## Danio rerio myh6 (Myosin, heavy chain 6, cardiac muscle, alpha) [Q6YJK1]

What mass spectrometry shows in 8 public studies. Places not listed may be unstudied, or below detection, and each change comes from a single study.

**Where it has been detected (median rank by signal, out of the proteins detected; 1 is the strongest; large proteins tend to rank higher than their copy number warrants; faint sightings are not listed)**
- atrium | no. 1 of 5300 (1 study)
- heart | no. 10 of 1200 (1 study)
- ventricle | no. 25 of 5000 (1 study)
- heart atrium | no. 31 of 830 (1 study)
- larval trunk | no. 110 of 5700 (1 study)
- heart ventricle | no. 79 of 440 (1 study)
- embryo | no. 340 of 1500 (1 study)
- liver | no. 360 of 700 (1 study)
- larva | no. 4000 of 6000 (1 study)

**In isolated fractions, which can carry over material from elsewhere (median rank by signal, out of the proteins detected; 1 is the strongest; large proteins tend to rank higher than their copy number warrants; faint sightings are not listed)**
- heart ventricle, decellularized extracellular matrix | no. 44 of 360 (1 study)
- heart ventricle, half-decellularized extracellular matrix | no. 60 of 370 (1 study)

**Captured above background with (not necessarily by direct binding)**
- fully decellularized vs native whole ventricles [ventricles of adult zebrafish hearts]: 2.2x (n=3)